Small molecules in HEC-1-A cell supernatant after 8 h growth of wild-type Streptococcus pyogenes

Culture supernatant from human HEC-1-A endometrial cancer cells was inoculated with wild-type Streptococcus pyogenes and sampled after 8 hours. S. pyogenes is a fermentative, nutritionally demanding pathogen that depends on host-derived amino acids and other nutrients. Metabolites left in the medium were measured with a targeted LC-MS/MS panel.

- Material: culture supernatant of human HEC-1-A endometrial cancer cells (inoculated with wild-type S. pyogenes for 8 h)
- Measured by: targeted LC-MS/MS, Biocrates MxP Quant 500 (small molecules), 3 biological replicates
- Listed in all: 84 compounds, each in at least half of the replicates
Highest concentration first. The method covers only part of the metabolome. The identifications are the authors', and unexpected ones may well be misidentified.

Lactic acid; Cysteine; Asparagine; Isoleucine; Leucine; Serine; Lysine; Cystine; Glutamic acid; Glycine.
Threonine; Aspartic acid; Proline; trans-4-Hydroxyproline; Valine; Tyrosine; Indole; Histidine; Phenylalanine; Methionine.
Methionine sulfoxide; Alanine; Choline; Tryptophan; Ornithine; beta-Alanine; Betaine; Glutamine; Homocysteine; Kynurenine.
Creatinine; Taurine; Succinic acid; 2-Aminoadipic acid; 1-Methylhistidine; Hippuric acid; Citrulline; 4-Hydroxyproline; Hydroxyglutaric acid; Xanthine.
Histamine; Prolinebetaine; 2-Aminobutyric acid; ADMA; DCA 12:0; Hypoxanthine; Dopamine; Spermine; Indole-3-acetic acid; Taurocholic acid.
Spermidine; Phenylacetylglutamine; DOPA; Sarcosine; Aconitic acid; Carnosine; GABA; Trigonelline; Cortisone; 3-Methylhistidine.
TMAO; SDMA; Anserine; Cortisol; N-Acetylornithine; Putrescine; Serotonin; p-Cresol sulfate; 5-Aminovaleric acid; Chenodeoxycholic acid: detected in 2 of 3.
Glycocholic acid; DHEA sulfate; Glycoursodeoxycholic acid; Indole-3-propionic acid; Tryptophan betaine; Cholic acid; Taurochenodeoxycholic acid; Indoxyl sulfate; Homoarginine; Glycochenodeoxycholic acid.
Glycodeoxycholic acid; Glycolithocholic acid; Taurolithocholic acid; Taurodeoxycholic acid: detected in 2 of 3.

The composition is dominated by lactic acid and medium amino acids. Glutamine is among the lower-ranked amino acids.